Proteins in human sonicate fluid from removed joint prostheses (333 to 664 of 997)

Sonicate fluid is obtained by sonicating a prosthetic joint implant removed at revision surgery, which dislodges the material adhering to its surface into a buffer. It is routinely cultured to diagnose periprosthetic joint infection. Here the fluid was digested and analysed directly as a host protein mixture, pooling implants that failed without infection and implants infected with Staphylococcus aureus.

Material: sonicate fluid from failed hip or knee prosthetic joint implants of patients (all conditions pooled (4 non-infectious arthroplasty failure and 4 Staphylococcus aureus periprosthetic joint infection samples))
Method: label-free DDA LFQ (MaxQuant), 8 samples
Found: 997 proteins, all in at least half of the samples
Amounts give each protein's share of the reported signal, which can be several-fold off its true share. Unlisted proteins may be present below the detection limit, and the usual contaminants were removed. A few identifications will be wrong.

| Gene | Accession | Protein | Share (ppm) |
| --- | --- | --- | --- |
| GLRX | P35754 | Glutaredoxin-1 | 86 |
| PSMA3 | P25788 | Proteasome subunit alpha type-3 | 86 |
| HSPA4 | P34932 | Heat shock 70 kDa protein 4 | 85 |
| C4A | P0C0L4 | Complement C4-A | 84 |
| PTMS | P20962 | Parathymosin | 84 |
| CPN2 | P22792 | Carboxypeptidase N subunit 2 | 83 |
| PSMA7/PSMA8 | O14818 | Proteasome subunit alpha type-7 | 83 |
| APEH | P13798 | Acylamino-acid-releasing enzyme | 82 |
| C8G | P07360 | Complement component C8 gamma chain | 82 |
| CALD1 | Q05682 | Caldesmon | 82 |
| MTPN | P58546 | Myotrophin | 82 |
| SERPINA7 | P05543 | Thyroxine-binding globulin | 81 |
| HNRNPD | Q14103 | Heterogeneous nuclear ribonucleoprotein D0 | 81 |
| EPB41L2 | O43491 | Band 4.1-like protein 2 | 81 |
| C1R | P00736 | Complement C1r subcomponent | 80 |
| GLOD4 | Q9HC38 | Glyoxalase domain-containing protein 4 | 80 |
| ANXA1 | P04083 | Annexin A1 | 79 |
| DSTN | P60981 | Destrin | 79 |
| VCP | P55072 | Transitional endoplasmic reticulum ATPase | 78 |
| HINT1 | P49773 | Adenosine 5'-monophosphoramidase HINT1 | 78 |
| NCL | P19338 | Nucleolin | 77 |
| ABHD14B | Q96IU4 | Putative protein-lysine deacylase ABHD14B | 77 |
| CAPZB | P47756 | F-actin-capping protein subunit beta | 77 |
| SPTB | P11277 | Spectrin beta chain, erythrocytic | 77 |
| ACO1 | P21399 | Cytoplasmic aconitate hydratase | 77 |
| ESD | P10768 | S-formylglutathione hydrolase | 76 |
| PLS3 | P13797 | Plastin-3 | 76 |
| ATIC | P31939 | Bifunctional purine biosynthesis protein ATIC | 75 |
| SPP1 | P10451 | Osteopontin | 75 |
| HSPE1 | P61604 | 10 kDa heat shock protein, mitochondrial | 75 |
| NANS | Q9NR45 | N-acetylneuraminate-9-phosphate synthase | 75 |
| CBR1 | P16152 | Carbonyl reductase [NADPH] 1 | 75 |
| HNRNPK | P61978 | Heterogeneous nuclear ribonucleoprotein K | 74 |
| CLIC4 | Q9Y696 | Chloride intracellular channel protein 4 | 74 |
| C8A | P07357 | Complement component C8 alpha chain | 74 |
| UBE2V1 | Q13404 | Ubiquitin-conjugating enzyme E2 variant 1 | 73 |
| HPRT1 | P00492 | Hypoxanthine-guanine phosphoribosyltransferase | 73 |
| PDXK | O00764 | Pyridoxal kinase | 73 |
| EEF1G | P26641 | Elongation factor 1-gamma | 73 |
| EIF5A/EIF5AL1 | P63241 | Eukaryotic translation initiation factor 5A-1 | 73 |
| EFHD2 | Q96C19 | EF-hand domain-containing protein D2 | 72 |
| SAA2 | P0DJI9 | Serum amyloid A-2 protein | 72 |
| PEA15 | Q15121 | Astrocytic phosphoprotein PEA-15 | 72 |
| ATP6V1A | P38606 | V-type proton ATPase catalytic subunit A | 72 |
| AZU1 | P20160 | Azurocidin | 72 |
| APOM | O95445 | Apolipoprotein M | 71 |
| HNRNPA2B1 | P22626 | Heterogeneous nuclear ribonucleoproteins A2/B1 | 71 |
| RAD23A | P54725 | UV excision repair protein RAD23 homolog A | 71 |
| ADH5 | P11766 | Alcohol dehydrogenase class-3 | 71 |
| ARPC4 | P59998 | Actin-related protein 2/3 complex subunit 4 | 71 |
| PSMA1 | P25786 | Proteasome subunit alpha type-1 | 70 |
| AK1 | P00568 | Adenylate kinase isoenzyme 1 | 70 |
| C1QB | P02746 | Complement C1q subcomponent subunit B | 70 |
| CAMP | P49913 | Cathelicidin antimicrobial peptide | 70 |
| VAT1 | Q99536 | Synaptic vesicle membrane protein VAT-1 homolog | 70 |
| CFHR2 | P36980 | Complement factor H-related protein 2 | 69 |
| ATOX1 | O00244 | Copper transport protein ATOX1 | 69 |
| PLTP | P55058 | Phospholipid transfer protein | 69 |
| COL6A3 | P12111 | Collagen alpha-3(VI) chain | 69 |
| PSME1 | Q06323 | Proteasome activator complex subunit 1 | 69 |
| CHIT1 | Q13231 | Chitotriosidase-1 | 69 |
| PEPD | P12955 | Xaa-Pro dipeptidase | 68 |
| ST13/ST13P4/ST13P5 | P50502 | Hsc70-interacting protein | 68 |
| PDLIM5 | Q96HC4 | PDZ and LIM domain protein 5 | 68 |
| WARS1 | P23381 | Tryptophan--tRNA ligase, cytoplasmic | 68 |
| PLIN3 | O60664 | Perilipin-3 | 67 |
| EPB41 | P11171 | Protein 4.1 | 67 |
| GSR | P00390 | Glutathione reductase, mitochondrial | 67 |
| CKB | P12277 | Creatine kinase B-type | 67 |
| ZYX | Q15942 | Zyxin | 67 |
| UBE2L3/UBE2L5 | P68036 | Ubiquitin-conjugating enzyme E2 L3 | 66 |
| PPP2R1A | P30153 | Serine/threonine-protein phosphatase 2A 65 kDa regulatory subunit A alpha isoform | 66 |
| TNC | P24821 | Tenascin | 66 |
| FAH | P16930 | Fumarylacetoacetase | 66 |
| MT2A/MT1M/MT1X/… | P02795 | Metallothionein-2 | 65 |
| RNASE1 | P07998 | Ribonuclease pancreatic | 65 |
| MAP4 | P27816 | Microtubule-associated protein 4 | 65 |
| LXN | Q9BS40 | Latexin | 65 |
| CRP | P02741 | C-reactive protein | 65 |
| PLIN4 | Q96Q06 | Perilipin-4 | 64 |
| QDPR | P09417 | Dihydropteridine reductase | 64 |
| G6PD | P11413 | Glucose-6-phosphate 1-dehydrogenase | 63 |
| IGFALS | P35858 | Insulin-like growth factor-binding protein complex acid labile subunit | 63 |
| H1-0 | P07305 | Histone H1.0 | 63 |
| ANK1 | P16157 | Ankyrin-1 | 62 |
| GFUS | Q13630 | GDP-L-fucose synthase | 62 |
| HSP90B1 | P14625 | Endoplasmin | 62 |
| BLVRA | P53004 | Biliverdin reductase A | 62 |
| PSMB1 | P20618 | Proteasome subunit beta type-1 | 62 |
| STIP1 | P31948 | Stress-induced-phosphoprotein 1 | 62 |
| ADIRF | Q15847 | Adipogenesis regulatory factor | 62 |
| RNASE2 | P10153 | Non-secretory ribonuclease | 61 |
| UGP2 | Q16851 | UTP--glucose-1-phosphate uridylyltransferase | 61 |
| ACLY | P53396 | ATP-citrate synthase | 61 |
| PPIB | P23284 | Peptidyl-prolyl cis-trans isomerase B | 60 |
| IGKV1-17 | P01599 | Immunoglobulin kappa variable 1-17 | 59 |
| BTD | P43251 | Biotinidase | 59 |
| PCMT1 | P22061 | Protein-L-isoaspartate(D-aspartate) O-methyltransferase | 58 |
| EIF4A1 | P60842 | Eukaryotic initiation factor 4A-I | 58 |
| RBMXL1/RBMX/RBMXL2 | Q96E39 | RNA binding motif protein, X-linked-like-1 | 58 |
| RAB1A | P62820 | Ras-related protein Rab-1A | 58 |
| CLC | Q05315 | Galectin-10 | 57 |
| GSTM3 | P21266 | Glutathione S-transferase Mu 3 | 57 |
| HNRNPH1/HNRNPH2 | P31943 | Heterogeneous nuclear ribonucleoprotein H | 57 |
| GCLC | P48506 | Glutamate--cysteine ligase catalytic subunit | 57 |
| TPM2 | P07951 | Tropomyosin beta chain | 56 |
| ADH1B | P00325 | All-trans-retinol dehydrogenase [NAD(+)] ADH1B | 56 |
| IFI30 | P13284 | Gamma-interferon-inducible lysosomal thiol reductase | 56 |
| HABP2 | Q14520 | Factor VII-activating protease | 56 |
| CSRP1 | P21291 | Cysteine and glycine-rich protein 1 | 55 |
| TXNDC5 | Q8NBS9 | Thioredoxin domain-containing protein 5 | 55 |
| TBCA | O75347 | Tubulin-specific chaperone A | 55 |
| RNASE3 | P12724 | Eosinophil cationic protein | 55 |
| F13A1 | P00488 | Coagulation factor XIII A chain | 54 |
| CUTA | O60888 | Protein CutA | 54 |
| GGCT | O75223 | Gamma-glutamylcyclotransferase | 53 |
| GLO1 | Q04760 | Lactoylglutathione lyase | 53 |
| NAPRT | Q6XQN6 | Nicotinate phosphoribosyltransferase | 53 |
| ARPC2 | O15144 | Actin-related protein 2/3 complex subunit 2 | 53 |
| EZR | P15311 | Ezrin | 53 |
| CAPN1 | P07384 | Calpain-1 catalytic subunit | 53 |
| CHI3L1 | P36222 | Chitinase-3-like protein 1 | 52 |
| GLRX3 | O76003 | Glutaredoxin-3 | 52 |
| UFM1 | P61960 | Ubiquitin-fold modifier 1 | 52 |
| ACTR3 | P61158 | Actin-related protein 3 | 52 |
| VCAN | P13611 | Versican core protein | 52 |
| PGLYRP1 | O75594 | Peptidoglycan recognition protein 1 | 52 |
| VASP | P50552 | Vasodilator-stimulated phosphoprotein | 52 |
| HEBP2 | Q9Y5Z4 | Heme-binding protein 2 | 51 |
| GOT1 | P17174 | Aspartate aminotransferase, cytoplasmic | 51 |
| PGM2 | Q96G03 | Phosphopentomutase | 51 |
| ECM1 | Q16610 | Extracellular matrix protein 1 | 50 |
| HMGB2 | P26583 | High mobility group protein B2 | 50 |
| TXNDC17 | Q9BRA2 | Thioredoxin domain-containing protein 17 | 50 |
| SOD3 | P08294 | Extracellular superoxide dismutase [Cu-Zn] | 50 |
| HCLS1 | P14317 | Hematopoietic lineage cell-specific protein | 50 |
| ENO2 | P09104 | Gamma-enolase | 50 |
| HEBP1 | Q9NRV9 | Heme-binding protein 1 | 49 |
| PITHD1 | Q9GZP4 | PITH domain-containing protein 1 | 48 |
| C8B | P07358 | Complement component C8 beta chain | 47 |
| CAPZA2 | P47755 | F-actin-capping protein subunit alpha-2 | 47 |
| IQGAP1 | P46940 | Ras GTPase-activating-like protein IQGAP1 | 47 |
| TPPP3 | Q9BW30 | Tubulin polymerization-promoting protein family member 3 | 47 |
| RAB11A/RAB11B | P62491 | Ras-related protein Rab-11A | 47 |
| CST3 | P01034 | Cystatin-C | 47 |
| SEPTIN11 | Q9NVA2 | Septin-11 | 46 |
| DPYSL3 | Q14195 | Dihydropyrimidinase-related protein 3 | 46 |
| HNRNPA3 | P51991 | Heterogeneous nuclear ribonucleoprotein A3 | 46 |
| TXNL1 | O43396 | Thioredoxin-like protein 1 | 46 |
| PCBP1 | Q15365 | Poly(rC)-binding protein 1 | 45 |
| CFD | P00746 | Complement factor D | 45 |
| AHSP | Q9NZD4 | Alpha-hemoglobin-stabilizing protein | 45 |
| USP14 | P54578 | Ubiquitin carboxyl-terminal hydrolase 14 | 45 |
| GPX1 | P07203 | Glutathione peroxidase 1 | 45 |
| STOM | P27105 | Stomatin | 44 |
| ALDH9A1 | P49189 | 4-trimethylaminobutyraldehyde dehydrogenase | 44 |
| GALM | Q96C23 | Galactose mutarotase | 43 |
| ARCN1 | P48444 | Coatomer subunit delta | 43 |
| DMTN | Q08495 | Dematin | 43 |
| CCS | O14618 | Copper chaperone for superoxide dismutase | 43 |
| HK3 | P52790 | Hexokinase-3 | 43 |
| RPLP2 | P05387 | Large ribosomal subunit protein P2 | 42 |
| CLTA | P09496 | Clathrin light chain A | 42 |
| APRT | P07741 | Adenine phosphoribosyltransferase | 42 |
| PROS1 | P07225 | Vitamin K-dependent protein S | 42 |
| OTUB1 | Q96FW1 | Ubiquitin thioesterase OTUB1 | 42 |
| LCAT | P04180 | Phosphatidylcholine-sterol acyltransferase | 42 |
| DYNLRB1/DYNLRB2 | Q9NP97 | Dynein light chain roadblock-type 1 | 41 |
| FHL1 | Q13642 | Four and a half LIM domains protein 1 | 41 |
| CBX3 | Q13185 | Chromobox protein homolog 3 | 41 |
| PRDX3 | P30048 | Thioredoxin-dependent peroxide reductase, mitochondrial | 40 |
| CPB2 | Q96IY4 | Carboxypeptidase B2 | 40 |
| CAVIN1 | Q6NZI2 | Caveolae-associated protein 1 | 40 |
| MMP9 | P14780 | Matrix metalloproteinase-9 | 40 |
| USP5 | P45974 | Ubiquitin carboxyl-terminal hydrolase 5 | 40 |
| DDAH2 | O95865 | Putative hydrolase DDAH2 | 40 |
| LPA | P08519 | Apolipoprotein(a) | 40 |
| UCHL1 | P09936 | Ubiquitin carboxyl-terminal hydrolase isozyme L1 | 40 |
| RAC1/RAC3 | P63000 | Ras-related C3 botulinum toxin substrate 1 | 40 |
| BGN | P21810 | Biglycan | 39 |
| RACK1 | P63244 | Small ribosomal subunit protein RACK1 | 39 |
| CES1 | P23141 | Liver carboxylesterase 1 | 39 |
| PSMB9 | P28065 | Proteasome subunit beta type-9 | 39 |
| GANAB | Q14697 | Neutral alpha-glucosidase AB | 39 |
| GRN | P28799 | Progranulin | 39 |
| PSMB7 | Q99436 | Proteasome subunit beta type-7 | 39 |
| CCT2 | P78371 | T-complex protein 1 subunit beta | 39 |
| HSPD1 | P10809 | 60 kDa heat shock protein, mitochondrial | 38 |
| KPNB1 | Q14974 | Importin subunit beta-1 | 38 |
| COL6A1 | P12109 | Collagen alpha-1(VI) chain | 38 |
| GPX3 | P22352 | Glutathione peroxidase 3 | 38 |
| CRABP2 | P29373 | Cellular retinoic acid-binding protein 2 | 38 |
| DDI2 | Q5TDH0 | Protein DDI1 homolog 2 | 38 |
| PA2G4 | Q9UQ80 | Proliferation-associated protein 2G4 | 37 |
| AAMDC | Q9H7C9 | Mth938 domain-containing protein | 37 |
| ATP5F1B | P06576 | ATP synthase F(1) complex subunit beta, mitochondrial | 37 |
| GSS | P48637 | Glutathione synthetase | 37 |
| RPS20 | P60866 | Small ribosomal subunit protein uS10 | 37 |
| GPD1 | P21695 | Glycerol-3-phosphate dehydrogenase [NAD(+)], cytoplasmic | 37 |
| HEXB | P07686 | Beta-hexosaminidase subunit beta | 37 |
| PKLR | P30613 | Pyruvate kinase PKLR | 36 |
| AKR1C1 | Q04828 | Aldo-keto reductase family 1 member C1 | 36 |
| PRTN3 | P24158 | Myeloblastin | 36 |
| PDLIM1 | O00151 | PDZ and LIM domain protein 1 | 36 |
| EFEMP1 | Q12805 | EGF-containing fibulin-like extracellular matrix protein 1 | 36 |
| UCHL3 | P15374 | Ubiquitin carboxyl-terminal hydrolase isozyme L3 | 36 |
| IGKV1-16 | P04430 | Immunoglobulin kappa variable 1-16 | 36 |
| SRI | P30626 | Sorcin | 36 |
| GBE1 | Q04446 | 1,4-alpha-glucan-branching enzyme | 36 |
| PSMB3 | P49720 | Proteasome subunit beta type-3 | 35 |
| PAFAH1B3 | Q15102 | Platelet-activating factor acetylhydrolase IB subunit alpha1 | 35 |
| PSMD9 | O00233 | 26S proteasome non-ATPase regulatory subunit 9 | 35 |
| SAA4 | P35542 | Serum amyloid A-4 protein | 35 |
| EIF4B | P23588 | Eukaryotic translation initiation factor 4B | 35 |
| ARF1/ARF3 | P84077 | ADP-ribosylation factor 1 | 35 |
| IGLV1-40 | P01703 | Immunoglobulin lambda variable 1-40 | 34 |
| NPEPPS | P55786 | Puromycin-sensitive aminopeptidase | 34 |
| PYCARD | Q9ULZ3 | Apoptosis-associated speck-like protein containing a CARD | 34 |
| RRBP1 | Q9P2E9 | Ribosome-binding protein 1 | 34 |
| PPA1 | Q15181 | Inorganic pyrophosphatase | 34 |
| TWF2 | Q6IBS0 | Twinfilin-2 | 34 |
| FBLN1 | P23142 | Fibulin-1 | 34 |
| CLTB | P09497 | Clathrin light chain B | 33 |
| DDB1 | Q16531 | DNA damage-binding protein 1 | 33 |
| AIF1 | P55008 | Allograft inflammatory factor 1 | 33 |
| BCAT1 | P54687 | Branched-chain-amino-acid aminotransferase, cytosolic | 33 |
| CTSC | P53634 | Dipeptidyl peptidase 1 | 33 |
| ACAN | P16112 | Aggrecan core protein | 33 |
| PDIA4 | P13667 | Protein disulfide-isomerase A4 | 33 |
| EPB42 | P16452 | Protein 4.2 | 32 |
| PAICS | P22234 | Bifunctional phosphoribosylaminoimidazole carboxylase/phosphoribosylaminoimidazole succinocarboxamide synthetase | 32 |
| ANXA5 | P08758 | Annexin A5 | 32 |
| PSMB8 | P28062 | Proteasome subunit beta type-8 | 32 |
| KCTD12 | Q96CX2 | BTB/POZ domain-containing protein KCTD12 | 32 |
| PSMD2 | Q13200 | 26S proteasome non-ATPase regulatory subunit 2 | 32 |
| PTPA | Q15257 | Serine/threonine-protein phosphatase 2A activator | 32 |
| EIF4H | Q15056 | Eukaryotic translation initiation factor 4H | 32 |
| GRB2 | P62993 | Growth factor receptor-bound protein 2 | 32 |
| RNPEP | Q9H4A4 | Aminopeptidase B | 31 |
| BLMH | Q13867 | Bleomycin hydrolase | 31 |
| PRDX4 | Q13162 | Peroxiredoxin-4 | 31 |
| PPBP | P02775 | Platelet basic protein | 31 |
| NAGK | Q9UJ70 | N-acetyl-D-glucosamine kinase | 31 |
| RANBP1 | P43487 | Ran-specific GTPase-activating protein | 31 |
| CDV3 | Q9UKY7 | Protein CDV3 homolog | 31 |
| OXSR1 | O95747 | Serine/threonine-protein kinase OSR1 | 31 |
| S100A10 | P60903 | Protein S100-A10 | 31 |
| CROCC | Q5TZA2 | Rootletin | 31 |
| CORO1C | Q9ULV4 | Coronin-1C | 31 |
| SELENOP | P49908 | Selenoprotein P | 31 |
| SSB | P05455 | Lupus La protein | 31 |
| CCT8 | P50990 | T-complex protein 1 subunit theta | 30 |
| SPARC | P09486 | SPARC | 30 |
| PSMF1 | Q92530 | Proteasome inhibitor PI31 subunit | 30 |
| PLEC | Q15149 | Plectin | 30 |
| C1QA | P02745 | Complement C1q subcomponent subunit A | 29 |
| OLA1 | Q9NTK5 | Obg-like ATPase 1 | 29 |
| IGHV3-49 | A0A0A0MS15 | Immunoglobulin heavy variable 3-49 | 29 |
| SERPINA4 | P29622 | Kallistatin | 29 |
| RPIA | P49247 | Ribose-5-phosphate isomerase | 29 |
| TIMP1 | P01033 | Metalloproteinase inhibitor 1 | 29 |
| PRPS1/PRPS1L1/PRPS2 | P60891 | Ribose-phosphate pyrophosphokinase 1 | 29 |
| CPN1 | P15169 | Carboxypeptidase N catalytic chain | 29 |
| C1RL | Q9NZP8 | Complement C1r subcomponent-like protein | 29 |
| TPSB2/TPSAB1 | P20231 | Tryptase beta-2 | 28 |
| CYRIB | Q9NUQ9 | CYFIP-related Rac1 interactor B | 28 |
| EPB41L3 | Q9Y2J2 | Band 4.1-like protein 3 | 28 |
| MPST | P25325 | 3-mercaptopyruvate sulfurtransferase | 28 |
| CYB5A | P00167 | Cytochrome b5 | 28 |
| ATP6V1B2 | P21281 | V-type proton ATPase subunit B, brain isoform | 28 |
| SHBG | P04278 | Sex hormone-binding globulin | 28 |
| SAA1 | P0DJI8 | Serum amyloid A-1 protein | 27 |
| CAPNS1 | P04632 | Calpain small subunit 1 | 27 |
| RETN | Q9HD89 | Resistin | 27 |
| AKR7A2/AKR7L | O43488 | Aflatoxin B1 aldehyde reductase member 2 | 27 |
| PPP1CA | P62136 | Serine/threonine-protein phosphatase PP1-alpha catalytic subunit | 27 |
| FDPS | P14324 | Farnesyl pyrophosphate synthase | 27 |
| EIF6 | P56537 | Eukaryotic translation initiation factor 6 | 27 |
| ECH1 | Q13011 | Delta(3,5)-Delta(2,4)-dienoyl-CoA isomerase, mitochondrial | 27 |
| SET/SETSIP | Q01105 | Protein SET | 27 |
| IGKV6D-21 | A0A0A0MT36 | Immunoglobulin kappa variable 6D-21 | 27 |
| STMN1 | P16949 | Stathmin | 26 |
| HNRNPF | P52597 | Heterogeneous nuclear ribonucleoprotein F | 26 |
| NQO2 | P16083 | Ribosyldihydronicotinamide dehydrogenase [quinone] | 26 |
| PDCD6IP | Q8WUM4 | Programmed cell death 6-interacting protein | 26 |
| VWF | P04275 | von Willebrand factor | 26 |
| LAMP1 | P11279 | Lysosome-associated membrane glycoprotein 1 | 26 |
| EEF1B2 | P24534 | Elongation factor 1-beta | 26 |
| LSM3 | P62310 | U6 snRNA-associated Sm-like protein LSm3 | 26 |
| UBE2D2/UBE2D3 | P62837 | Ubiquitin-conjugating enzyme E2 D2 | 26 |
| C9orf40 | Q8IXQ3 | Uncharacterized protein C9orf40 | 26 |
| FLNB | O75369 | Filamin-B | 26 |
| ISLR | O14498 | Immunoglobulin superfamily containing leucine-rich repeat protein | 26 |
| RSU1 | Q15404 | Ras suppressor protein 1 | 26 |
| LRRFIP1 | Q32MZ4 | Leucine-rich repeat flightless-interacting protein 1 | 25 |
| CDC37 | Q16543 | Hsp90 co-chaperone Cdc37 | 25 |
| PRKCSH | P14314 | Glucosidase 2 subunit beta | 25 |
| FERMT3 | Q86UX7 | Fermitin family homolog 3 | 25 |
| RPL18 | Q07020 | Large ribosomal subunit protein eL18 | 25 |
| PTGDS | P41222 | Prostaglandin-H2 D-isomerase | 25 |
| DPP7 | Q9UHL4 | Dipeptidyl peptidase 2 | 25 |
| KIF5B | P33176 | Kinesin-1 heavy chain | 25 |
| MAPRE1 | Q15691 | Microtubule-associated protein RP/EB family member 1 | 25 |
| CAND1 | Q86VP6 | Cullin-associated NEDD8-dissociated protein 1 | 25 |
| HMGB1/HMGB1P1 | P09429 | High mobility group protein B1 | 25 |
| SPTAN1 | Q13813 | Spectrin alpha chain, non-erythrocytic 1 | 25 |
| ARPC3 | O15145 | Actin-related protein 2/3 complex subunit 3 | 25 |
| PSMA2 | P25787 | Proteasome subunit alpha type-2 | 24 |
| FCN3 | O75636 | Ficolin-3 | 24 |
| TXNRD1 | Q16881 | Thioredoxin reductase 1, cytoplasmic | 24 |
| SARNP | P82979 | SAP domain-containing ribonucleoprotein | 24 |
| MCAM | P43121 | Cell surface glycoprotein MUC18 | 24 |
| MAT2A | P31153 | S-adenosylmethionine synthase isoform type-2 | 24 |
| PZP | P20742 | Pregnancy zone protein | 24 |
| RCN1 | Q15293 | Reticulocalbin-1 | 24 |
| ADIPOQ | Q15848 | Adiponectin | 24 |
| NSFL1C | Q9UNZ2 | NSFL1 cofactor p47 | 24 |
| ADSL | P30566 | Adenylosuccinate lyase | 24 |
| ATP6V1G1/ATP6V1G2 | O75348 | V-type proton ATPase subunit G 1 | 24 |
| SORD | Q00796 | Sorbitol dehydrogenase | 24 |
| ADD1 | P35611 | Alpha-adducin | 24 |
| SYNCRIP | O60506 | Heterogeneous nuclear ribonucleoprotein Q | 23 |
| NAMPT | P43490 | Nicotinamide phosphoribosyltransferase | 23 |
| ASAH1 | Q13510 | Acid ceramidase | 23 |
| IGKV1D-39/IGKV1-39 | P04432 | Immunoglobulin kappa variable 1D-39 | 23 |
| USP15 | Q9Y4E8 | Ubiquitin carboxyl-terminal hydrolase 15 | 23 |
| PTPN6 | P29350 | Tyrosine-protein phosphatase non-receptor type 6 | 23 |
| AK2 | P54819 | Adenylate kinase 2, mitochondrial | 23 |
| NHERF1 | O14745 | Na(+)/H(+) exchange regulatory cofactor NHE-RF1 | 23 |
| RPLP1 | P05386 | Large ribosomal subunit protein P1 | 23 |
| ARHGAP1 | Q07960 | Rho GTPase-activating protein 1 | 23 |
| OGN | P20774 | Mimecan | 23 |